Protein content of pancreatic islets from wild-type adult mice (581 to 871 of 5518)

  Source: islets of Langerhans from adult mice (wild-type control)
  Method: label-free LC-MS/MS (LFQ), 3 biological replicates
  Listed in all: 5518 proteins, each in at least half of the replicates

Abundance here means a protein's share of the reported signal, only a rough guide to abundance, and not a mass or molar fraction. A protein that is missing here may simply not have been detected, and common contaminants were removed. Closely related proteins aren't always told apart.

  Myo1c (Unconventional myosin-Ic) [Q9WTI7]: 350 ppm
  Ndufv2 (NADH dehydrogenase [ubiquinone] flavoprotein 2, mitochondrial) [Q9D6J6]: 350 ppm
  Eif5 (Eukaryotic translation initiation factor 5) [P59325]: 350 ppm
  Sphkap (A-kinase anchor protein SPHKAP) [Q6NSW3]: 350 ppm
  Tmed2 (Transmembrane emp24 domain-containing protein 2) [Q9R0Q3]: 350 ppm
  Papss2 (Bifunctional 3'-phosphoadenosine 5'-phosphosulfate synthase 2) [O88428]: 350 ppm
  Stam2 (Signal transducing adapter molecule 2) [O88811]: 350 ppm
  Grn (Progranulin) [P28798]: 350 ppm
  S100a11 (Protein S100-A11) [P50543]: 350 ppm
  Hprt1 (Hypoxanthine-guanine phosphoribosyltransferase) [P00493]: 350 ppm
  Ssr1 (Translocon-associated protein subunit alpha) [Q9CY50]: 350 ppm
  Eif1 (Eukaryotic translation initiation factor 1) [P48024]: 350 ppm
  Ndufv1 (NADH dehydrogenase [ubiquinone] flavoprotein 1, mitochondrial) [Q91YT0]: 350 ppm
  Ctrl (Chymopasin) [Q9ER05]: 350 ppm
  Qdpr (Dihydropteridine reductase) [Q8BVI4]: 350 ppm
  Rdx (Radixin) [P26043]: 350 ppm
  Txnl1 (Thioredoxin-like protein 1) [Q8CDN6]: 350 ppm
  Arf5 (ADP-ribosylation factor 5) [P84084]: 350 ppm
  Impdh1 (Inosine-5'-monophosphate dehydrogenase 1) [P50096]: 350 ppm
  Eif2s3x/Eif2s3y (Eukaryotic translation initiation factor 2 subunit 3, X-linked) [Q9Z0N1]: 350 ppm
  Gmppa (Mannose-1-phosphate guanylyltransferase regulatory subunit alpha) [Q922H4]: 340 ppm
  Srsf3 (Serine/arginine-rich splicing factor 3) [P84104]: 340 ppm
  Idh3b (Isocitrate dehydrogenase) [Q91VA7]: 340 ppm
  Sucla2 (Succinate--CoA ligase [ADP-forming] subunit beta, mitochondrial) [Q9Z2I9]: 340 ppm
  Scrn1 (Secernin-1) [Q9CZC8]: 340 ppm
  Rps14 (Small ribosomal subunit protein uS11) [P62264]: 340 ppm
  Ndufs6 (NADH dehydrogenase [ubiquinone] iron-sulfur protein 6, mitochondrial) [P52503]: 340 ppm
  Tpr (Nucleoprotein TPR) [Q7M739]: 340 ppm
  Tpd52l2 (Tumor protein D54) [Q9CYZ2]: 340 ppm
  Txnrd1 (Thioredoxin reductase 1, cytoplasmic) [Q9JMH6]: 340 ppm
  Eif3j1/Eif3j2 (Eukaryotic translation initiation factor 3 subunit J-A) [Q3UGC7]: 340 ppm
  Esyt1 (Extended synaptotagmin-1) [Q3U7R1]: 340 ppm
  Pycr2 (Pyrroline-5-carboxylate reductase 2) [Q922Q4]: 340 ppm
  Vwa8 (von Willebrand factor A domain-containing protein 8) [Q8CC88]: 340 ppm
  Cst3 (Cystatin-C) [P21460]: 330 ppm
  Gnb2 (Guanine nucleotide-binding protein G(I)/G(S)/G(T) subunit beta-2) [P62880]: 330 ppm
  Ptprn2 (Receptor-type tyrosine-protein phosphatase N2) [P80560]: 330 ppm
  Cmas (N-acylneuraminate cytidylyltransferase) [Q99KK2]: 330 ppm
  Hnrnpab (Heterogeneous nuclear ribonucleoprotein A/B) [Q99020]: 330 ppm
  Tm9sf4 (Transmembrane 9 superfamily member 4) [Q8BH24]: 330 ppm
  Jpt2 (Jupiter microtubule associated homolog 2) [Q6PGH2]: 330 ppm
  Prss2 (Anionic trypsin-2) [P07146]: 330 ppm
  Adk (Adenosine kinase) [P55264]: 330 ppm
  Atox1 (Copper transport protein ATOX1) [O08997]: 330 ppm
  Ktn1 (Kinectin) [Q61595]: 330 ppm
  Erlec1 (Endoplasmic reticulum lectin 1) [Q8VEH8]: 330 ppm
  Sdf4 (45 kDa calcium-binding protein) [Q61112]: 330 ppm
  Zc3hav1l (Zinc finger CCCH-type antiviral protein 1-like) [Q8BFR1]: 330 ppm
  Hsd17b10 (3-hydroxyacyl-CoA dehydrogenase type-2) [O08756]: 330 ppm
  Rpl18a (Large ribosomal subunit protein eL20) [P62717]: 330 ppm
  Ap2a2 (AP-2 complex subunit alpha-2) [P17427]: 330 ppm
  Naxe (NAD(P)H-hydrate epimerase) [Q8K4Z3]: 330 ppm
  Psmb1 (Proteasome subunit beta type-1) [O09061]: 330 ppm
  Anxa3 (Annexin A3) [O35639]: 330 ppm
  Ctnnd1 (Catenin delta-1) [P30999]: 330 ppm
  Erh (Enhancer of rudimentary homolog) [P84089]: 330 ppm
  Psmd7 (26S proteasome non-ATPase regulatory subunit 7) [P26516]: 330 ppm
  Copz1 (Coatomer subunit zeta-1) [P61924]: 330 ppm
  Ppp1ca (Serine/threonine-protein phosphatase PP1-alpha catalytic subunit) [P62137]: 330 ppm
  Pgd (6-phosphogluconate dehydrogenase, decarboxylating) [Q9DCD0]: 330 ppm
  Fau (Ubiquitin-like FUBI-ribosomal protein eS30 fusion protein) [P62862]: 330 ppm
  Serpinh1 (Serpin H1) [P19324]: 330 ppm
  Cars1 (Cysteine--tRNA ligase, cytoplasmic) [Q9ER72]: 330 ppm
  Gstz1 (Maleylacetoacetate isomerase) [Q9WVL0]: 320 ppm
  Selenof (Selenoprotein F) [Q9ERR7]: 320 ppm
  Hnrnpul2 (Heterogeneous nuclear ribonucleoprotein U-like protein 2) [Q00PI9]: 320 ppm
  Psmc1 (26S proteasome regulatory subunit 4) [P62192]: 320 ppm
  Abce1 (ATP-binding cassette sub-family E member 1) [P61222]: 320 ppm
  Sacm1l (Phosphatidylinositol-3-phosphatase SAC1) [Q9EP69]: 320 ppm
  Sec23a (Protein transport protein Sec23A) [Q01405]: 320 ppm
  Alg2 (Alpha-1,3/1,6-mannosyltransferase ALG2) [Q9DBE8]: 320 ppm
  Vamp2 (Vesicle-associated membrane protein 2) [P63044]: 320 ppm
  Nomo1 (BOS complex subunit NOMO1) [Q6GQT9]: 320 ppm
  Cstb (Cystatin-B) [Q62426]: 320 ppm
  Pcsk1 (Neuroendocrine convertase 1) [P63239]: 320 ppm
  Eif5b (Eukaryotic translation initiation factor 5B) [Q05D44]: 320 ppm
  Pak2 (Serine/threonine-protein kinase PAK 2) [Q8CIN4]: 320 ppm
  Lmnb2 (Lamin-B2) [P21619]: 310 ppm
  Ndufa10 (NADH dehydrogenase [ubiquinone] 1 alpha subcomplex subunit 10, mitochondrial) [Q99LC3]: 310 ppm
  Pcbp2 (Poly(rC)-binding protein 2) [Q61990]: 310 ppm
  Nipsnap1 (Protein NipSnap homolog 1) [O55125]: 310 ppm
  Atp5f1c (ATP synthase F(1) complex subunit gamma, mitochondrial) [Q91VR2]: 310 ppm
  Gsr (Glutathione reductase, mitochondrial) [P47791]: 310 ppm
  Skp1 (S-phase kinase-associated protein 1) [Q9WTX5]: 310 ppm
  Cox6c (Cytochrome c oxidase subunit 6C) [Q9CPQ1]: 310 ppm
  Snrnp200 (U5 small nuclear ribonucleoprotein 200 kDa helicase) [Q6P4T2]: 310 ppm
  Col1a1 (Collagen alpha-1(I) chain) [P11087]: 310 ppm
  Rps28 (Small ribosomal subunit protein eS28) [P62858]: 310 ppm
  Srsf2 (Serine/arginine-rich splicing factor 2) [Q62093]: 300 ppm
  Srm (Spermidine synthase) [Q64674]: 300 ppm
  Aldh7a1 (Alpha-aminoadipic semialdehyde dehydrogenase) [Q9DBF1]: 300 ppm
  Txndc17 (Thioredoxin domain-containing protein 17) [Q9CQM5]: 300 ppm
  Ubqln2 (Ubiquilin-2) [Q9QZM0]: 300 ppm
  Pccb (Propionyl-CoA carboxylase beta chain, mitochondrial) [Q99MN9]: 300 ppm
  Golga3 (Golgin subfamily A member 3) [P55937]: 300 ppm
  Stxbp1 (Syntaxin-binding protein 1) [O08599]: 300 ppm
  Eif3g (Eukaryotic translation initiation factor 3 subunit G) [Q9Z1D1]: 300 ppm
  Esd (S-formylglutathione hydrolase) [Q9R0P3]: 300 ppm
  Mybbp1a (Myb-binding protein 1A) [Q7TPV4]: 300 ppm
  Rpl9 (Large ribosomal subunit protein uL6) [P51410]: 300 ppm
  Psmc5 (26S proteasome regulatory subunit 8) [P62196]: 300 ppm
  Tmed9 (Transmembrane emp24 domain-containing protein 9) [Q99KF1]: 300 ppm
  Alcam (CD166 antigen) [Q61490]: 300 ppm
  Ndufs4 (NADH dehydrogenase [ubiquinone] iron-sulfur protein 4, mitochondrial) [Q9CXZ1]: 300 ppm
  Eif2s2 (Eukaryotic translation initiation factor 2 subunit 2) [Q99L45]: 300 ppm
  Dnm2 (Dynamin-2) [Q3T9X3]: 300 ppm
  Csrp1 (Cysteine and glycine-rich protein 1) [P97315]: 300 ppm
  Rab7a (Ras-related protein Rab-7a) [P51150]: 300 ppm
  Rab14 (Ras-related protein Rab-14) [Q91V41]: 300 ppm
  Camk2b (Calcium/calmodulin-dependent protein kinase type II subunit beta) [P28652]: 300 ppm
  Arl8a (ADP-ribosylation factor-like protein 8A) [Q8VEH3]: 290 ppm
  Golim4 (Golgi integral membrane protein 4) [D3YVW2]: 290 ppm
  Lrpprc (Leucine-rich PPR motif-containing protein, mitochondrial) [Q6PB66]: 290 ppm
  Set (Protein SET) [Q9EQU5]: 290 ppm
  Pgm3 (Phosphoacetylglucosamine mutase) [Q9CYR6]: 290 ppm
  Surf4 (Surfeit locus protein 4) [Q64310]: 290 ppm
  Opa1 (Dynamin-like GTPase OPA1, mitochondrial) [P58281]: 290 ppm
  Clic1 (Chloride intracellular channel protein 1) [Q9Z1Q5]: 290 ppm
  Ipo5 (Importin-5) [Q8BKC5]: 290 ppm
  Utrn (Utrophin) [E9Q6R7]: 290 ppm
  Ak1 (Adenylate kinase isoenzyme 1) [Q9R0Y5]: 290 ppm
  Elapor1 (Endosome/lysosome-associated apoptosis and autophagy regulator 1) [A2AFS3]: 290 ppm
  Psmd6 (26S proteasome non-ATPase regulatory subunit 6) [Q99JI4]: 290 ppm
  Ppid (Peptidyl-prolyl cis-trans isomerase D) [Q9CR16]: 290 ppm
  Col6a5 (Collagen alpha-5(VI) chain) [A6H584]: 290 ppm
  Ranbp1 (Ran-specific GTPase-activating protein) [P34022]: 290 ppm
  Aco1 (Cytoplasmic aconitate hydratase) [P28271]: 290 ppm
  Chchd3 (MICOS complex subunit Mic19) [Q9CRB9]: 290 ppm
  Eif4g2 (Eukaryotic translation initiation factor 4 gamma 2) [F7CBP1]: 290 ppm
  Fubp1 (Far upstream element-binding protein 1) [Q91WJ8]: 290 ppm
  Tardbp (TAR DNA-binding protein 43) [Q921F2]: 290 ppm
  Srprb (Signal recognition particle receptor subunit beta) [P47758]: 290 ppm
  Eci1 (Enoyl-CoA delta isomerase 1, mitochondrial) [P42125]: 290 ppm
  Eif3f (Eukaryotic translation initiation factor 3 subunit F) [Q9DCH4]: 290 ppm
  Uchl1 (Ubiquitin carboxyl-terminal hydrolase isozyme L1) [Q9R0P9]: 290 ppm
  Anxa1 (Annexin A1) [P10107]: 280 ppm
  Acaa1a (3-ketoacyl-CoA thiolase A, peroxisomal) [Q921H8]: 280 ppm
  Acin1 (Apoptotic chromatin condensation inducer in the nucleus) [Q9JIX8]: 280 ppm
  Septin7 (Septin-7) [O55131]: 280 ppm
  Uba5 (Ubiquitin-like modifier-activating enzyme 5) [Q8VE47]: 280 ppm
  Cisd1 (CDGSH iron-sulfur domain-containing protein 1) [Q91WS0]: 280 ppm
  Sri (Sorcin) [Q6P069]: 280 ppm
  Eif2s1 (Eukaryotic translation initiation factor 2 subunit 1) [Q6ZWX6]: 280 ppm
  Psmd4 (26S proteasome non-ATPase regulatory subunit 4) [O35226]: 280 ppm
  Des (Desmin) [P31001]: 280 ppm
  Mtdh (Protein LYRIC) [Q80WJ7]: 280 ppm
  Naga (Alpha-N-acetylgalactosaminidase) [Q9QWR8]: 280 ppm
  Os9 (Protein OS-9) [Q8K2C7]: 280 ppm
  Dnpep (Aspartyl aminopeptidase) [Q9Z2W0]: 270 ppm
  Pgm2 (Phosphopentomutase) [Q7TSV4]: 270 ppm
  Mecp2 (Methyl-CpG-binding protein 2) [Q9Z2D6]: 270 ppm
  Dync1li1 (Cytoplasmic dynein 1 light intermediate chain 1) [Q8R1Q8]: 270 ppm
  Ndufs3 (NADH dehydrogenase [ubiquinone] iron-sulfur protein 3, mitochondrial) [Q9DCT2]: 270 ppm
  Rpl21 (Large ribosomal subunit protein eL21) [O09167]: 270 ppm
  Ckmt1 (Creatine kinase U-type, mitochondrial) [P30275]: 270 ppm
  Nenf (Neudesin) [Q9CQ45]: 270 ppm
  Rpl36 (Large ribosomal subunit protein eL36) [P47964]: 270 ppm
  Lypla2 (Acyl-protein thioesterase 2) [Q9WTL7]: 270 ppm
  Arfgef3 (Brefeldin A-inhibited guanine nucleotide-exchange protein 3) [Q3UGY8]: 270 ppm
  Ddrgk1 (DDRGK domain-containing protein 1) [Q80WW9]: 270 ppm
  Calb1 (Calbindin) [P12658]: 270 ppm
  Mapt (Microtubule-associated protein tau) [P10637]: 270 ppm
  Hyi (Putative hydroxypyruvate isomerase) [Q8R1F5]: 270 ppm
  Atp13a1 (Endoplasmic reticulum transmembrane helix translocase) [Q9EPE9]: 270 ppm
  Rpl32 (Large ribosomal subunit protein eL32) [P62911]: 270 ppm
  Lap3 (Cytosol aminopeptidase) [Q9CPY7]: 270 ppm
  Nap1l4 (Nucleosome assembly protein 1-like 4) [Q78ZA7]: 270 ppm
  Ckap5 (Cytoskeleton-associated protein 5) [A2AGT5]: 260 ppm
  Ak3 (GTP:AMP phosphotransferase AK3, mitochondrial) [Q9WTP7]: 260 ppm
  Plaa (Phospholipase A-2-activating protein) [P27612]: 260 ppm
  Syp (Synaptophysin) [Q62277]: 260 ppm
  Mpi (Mannose-6-phosphate isomerase) [Q924M7]: 260 ppm
  Pepd (Xaa-Pro dipeptidase) [Q11136]: 260 ppm
  Rpl22 (Large ribosomal subunit protein eL22) [P67984]: 260 ppm
  Cavin1 (Caveolae-associated protein 1) [O54724]: 260 ppm
  Atp6v0d1 (V-type proton ATPase subunit d 1) [P51863]: 260 ppm
  Q91V76 (Ester hydrolase C11orf54 homolog): 260 ppm
  Rab3gap2 (Rab3 GTPase-activating protein non-catalytic subunit) [Q8BMG7]: 260 ppm
  Pabpc4 (Polyadenylate-binding protein) [Q6PHQ9]: 260 ppm
  Dnm1l (Dynamin-1-like protein) [Q8K1M6]: 260 ppm
  Eif3l (Eukaryotic translation initiation factor 3 subunit L) [Q8QZY1]: 260 ppm
  Plpbp (Pyridoxal phosphate homeostasis protein) [Q9Z2Y8]: 260 ppm
  Ctnnb1 (Catenin beta-1) [Q02248]: 260 ppm
  Acadvl (Very long-chain specific acyl-CoA dehydrogenase, mitochondrial) [P50544]: 260 ppm
  Fabp5 (Fatty acid-binding protein 5) [Q05816]: 260 ppm
  Uqcrh (Cytochrome b-c1 complex subunit 6, mitochondrial) [P99028]: 260 ppm
  Eif4a1 (Eukaryotic initiation factor 4A-I) [P60843]: 260 ppm
  Eif3h (Eukaryotic translation initiation factor 3 subunit H) [Q91WK2]: 260 ppm
  Hnrnpa1 (Heterogeneous nuclear ribonucleoprotein A1) [P49312]: 260 ppm
  Fndc3a (Fibronectin type-III domain-containing protein 3A) [Q8BX90]: 260 ppm
  Actr2 (Actin-related protein 2) [P61161]: 250 ppm
  As3mt (Arsenite methyltransferase) [Q91WU5]: 250 ppm
  Rab3gap1 (Rab3 GTPase-activating protein catalytic subunit) [Q80UJ7]: 250 ppm
  RTRAF (RNA transcription, translation and transport factor protein) [Q9CQE8]: 250 ppm
  Dync1i2 (Cytoplasmic dynein 1 intermediate chain 2) [O88487]: 250 ppm
  Ilf3 (Interleukin enhancer-binding factor 3) [Q9Z1X4]: 250 ppm
  Cyb5b (Cytochrome b5 type B) [Q9CQX2]: 250 ppm
  Lpp (Lipoma-preferred partner homolog) [Q8BFW7]: 250 ppm
  Rab3a (Ras-related protein Rab-3A) [P63011]: 250 ppm
  Try5 (Trypsin-5) [Q9QUK9]: 250 ppm
  Nbas (Neuroblastoma amplified sequence) [E9Q411]: 250 ppm
  Pappa2 (Pappalysin 2) [E9PZ87]: 250 ppm
  Akr1c12 (Aldo-keto reductase a) [Q9JLI0]: 250 ppm
  Hars1 (Histidine--tRNA ligase, cytoplasmic) [Q61035]: 250 ppm
  Eif3i (Eukaryotic translation initiation factor 3 subunit I) [Q9QZD9]: 250 ppm
  Spcs1 (Signal peptidase complex subunit 1) [Q9D958]: 250 ppm
  Hnrnpa0 (Heterogeneous nuclear ribonucleoprotein A0) [Q9CX86]: 250 ppm
  Eftud2 (116 kDa U5 small nuclear ribonucleoprotein component) [O08810]: 250 ppm
  Ranbp2 (E3 SUMO-protein ligase RanBP2) [Q9ERU9]: 250 ppm
  Nup88 (Nuclear pore complex protein Nup88) [Q8CEC0]: 240 ppm
  Ak2 (Adenylate kinase 2, mitochondrial) [Q9WTP6]: 240 ppm
  Prpf8 (Pre-mRNA-processing-splicing factor 8) [Q99PV0]: 240 ppm
  Atp6v0a1 (V-type proton ATPase 116 kDa subunit a 1) [Q9Z1G4]: 240 ppm
  Fkbp3 (Peptidyl-prolyl cis-trans isomerase FKBP3) [Q62446]: 240 ppm
  Clps (Colipase) [Q9CQC2]: 240 ppm
  Txndc12 (Thioredoxin domain-containing protein 12) [Q9CQU0]: 240 ppm
  Ezr (Ezrin) [P26040]: 240 ppm
  Prps1 (Ribose-phosphate pyrophosphokinase 1) [Q9D7G0]: 240 ppm
  Chmp4b (Charged multivesicular body protein 4b) [Q9D8B3]: 240 ppm
  Cav1 (Caveolin-1) [P49817]: 240 ppm
  Sfxn1 (Sideroflexin-1) [Q99JR1]: 240 ppm
  Ero1a (ERO1-like protein alpha) [Q8R180]: 240 ppm
  Ap2b1 (AP-2 complex subunit beta) [Q9DBG3]: 240 ppm
  Ddt (D-dopachrome decarboxylase) [O35215]: 240 ppm
  Mmut (Methylmalonyl-CoA mutase, mitochondrial) [P16332]: 240 ppm
  Fam114a1 (Protein Noxp20) [Q9D281]: 240 ppm
  Ddx17 (Probable ATP-dependent RNA helicase DDX17) [Q501J6]: 240 ppm
  Calu (Calumenin) [O35887]: 240 ppm
  Epb41l3 (Band 4.1-like protein 3) [Q9WV92]: 240 ppm
  Cdk5rap3 (CDK5 regulatory subunit-associated protein 3) [Q99LM2]: 240 ppm
  Myh10 (Myosin-10) [Q61879]: 240 ppm
  Pmm2 (Phosphomannomutase 2) [Q9Z2M7]: 240 ppm
  Cotl1 (Coactosin-like protein) [Q9CQI6]: 240 ppm
  Eif4h (Eukaryotic translation initiation factor 4H) [Q9WUK2]: 240 ppm
  Sf3b1 (Splicing factor 3B subunit 1) [Q99NB9]: 240 ppm
  Ivd (Isovaleryl-CoA dehydrogenase, mitochondrial) [Q9JHI5]: 240 ppm
  Ssb (Lupus La protein homolog) [P32067]: 240 ppm
  Psma3 (Proteasome subunit alpha type-3) [O70435]: 240 ppm
  Igf2r (Cation-independent mannose-6-phosphate receptor) [Q07113]: 240 ppm
  Rbbp7 (Histone-binding protein RBBP7) [Q60973]: 240 ppm
  Maob (Amine oxidase [flavin-containing] B) [Q8BW75]: 240 ppm
  Ogdhl (2-oxoglutarate dehydrogenase-like, mitochondrial) [E9Q7L0]: 240 ppm
  Coro1a (Coronin-1A) [O89053]: 230 ppm
  Scly (Selenocysteine lyase) [Q9JLI6]: 230 ppm
  Ecpas (Proteasome adapter and scaffold protein ECM29) [Q6PDI5]: 230 ppm
  Bcap31 (B-cell receptor-associated protein 31) [Q61335]: 230 ppm
  Serpinb1a (Leukocyte elastase inhibitor A) [Q9D154]: 230 ppm
  Usp9x (Ubiquitin carboxyl-terminal hydrolase 9X) [P70398]: 230 ppm
  Atp6v1c1 (V-type proton ATPase subunit C 1) [Q9Z1G3]: 230 ppm
  Osbp (Oxysterol-binding protein 1) [Q3B7Z2]: 230 ppm
  Aak1 (AP2-associated protein kinase 1) [Q3UHJ0]: 230 ppm
  Arpc1a (Actin-related protein 2/3 complex subunit 1A) [Q9R0Q6]: 230 ppm
  Phb2 (Prohibitin-2) [O35129]: 230 ppm
  Pura (Transcriptional activator protein Pur-alpha) [P42669]: 230 ppm
  Alyref/Alyref2 (THO complex subunit 4) [O08583]: 230 ppm
  Naca (Nascent polypeptide-associated complex subunit alpha, muscle-specific form) [P70670]: 230 ppm
  Spock2 (Testican-2) [Q9ER58]: 230 ppm
  G3bp1 (Ras GTPase-activating protein-binding protein 1) [P97855]: 230 ppm
  Zw10 (Centromere/kinetochore protein zw10 homolog) [O54692]: 230 ppm
  Psmd3 (26S proteasome non-ATPase regulatory subunit 3) [P14685]: 230 ppm
  Fabp4 (Fatty acid-binding protein, adipocyte) [P04117]: 230 ppm
  Niban1 (Protein Niban 1) [Q3UW53]: 230 ppm
  Banf1 (Barrier-to-autointegration factor) [O54962]: 230 ppm
  Macroh2a2 (Core histone macro-H2A.2) [Q8CCK0]: 230 ppm
  Nono (Non-POU domain-containing octamer-binding protein) [Q99K48]: 230 ppm
  Mtarc2 (Mitochondrial amidoxime reducing component 2) [Q922Q1]: 230 ppm
  Strap (Serine-threonine kinase receptor-associated protein) [Q9Z1Z2]: 230 ppm
  Ampd2 (AMP deaminase 2) [Q9DBT5]: 230 ppm
  Isoc1 (Isochorismatase domain-containing protein 1) [Q91V64]: 230 ppm
  Ehd1 (EH domain-containing protein 1) [Q9WVK4]: 230 ppm
  Sec11a (Signal peptidase complex catalytic subunit SEC11A) [Q9R0P6]: 230 ppm
  Psma4 (Proteasome subunit alpha type-4) [Q9R1P0]: 230 ppm
  Scamp3 (Secretory carrier-associated membrane protein 3) [O35609]: 220 ppm
  Hid1 (Protein HID1) [Q8R1F6]: 220 ppm
  Dpep1 (Dipeptidase 1) [P31428]: 220 ppm
  Septin9 (Septin-9) [Q80UG5]: 220 ppm
  Acadl (Long-chain specific acyl-CoA dehydrogenase, mitochondrial) [P51174]: 220 ppm
  Anxa7 (Annexin A7) [Q07076]: 220 ppm
  Prpf19 (Pre-mRNA-processing factor 19) [Q99KP6]: 220 ppm
  Cyb5a (Cytochrome b5) [P56395]: 220 ppm
  Aldh1a1 (Aldehyde dehydrogenase 1A1) [P24549]: 220 ppm
  Atp6v1g1 (V-type proton ATPase subunit G 1) [Q9CR51]: 220 ppm
  Arfip1 (Arfaptin-1) [G5E8V9]: 220 ppm
  Pdap1 (28 kDa heat- and acid-stable phosphoprotein) [Q3UHX2]: 220 ppm
  Rpl36a (Large ribosomal subunit protein eL42) [P83882]: 220 ppm
  Ptprn (Receptor-type tyrosine-protein phosphatase-like N) [Q60673]: 220 ppm
  Ptma (Prothymosin alpha) [P26350]: 220 ppm
  Skic2 (Superkiller complex protein 2) [Q6NZR5]: 220 ppm
  Eif4e (Eukaryotic translation initiation factor 4E) [P63073]: 220 ppm
  Rpl35 (Large ribosomal subunit protein uL29) [Q6ZWV7]: 220 ppm
  Cyc1 (Cytochrome c1, heme protein, mitochondrial) [Q9D0M3]: 220 ppm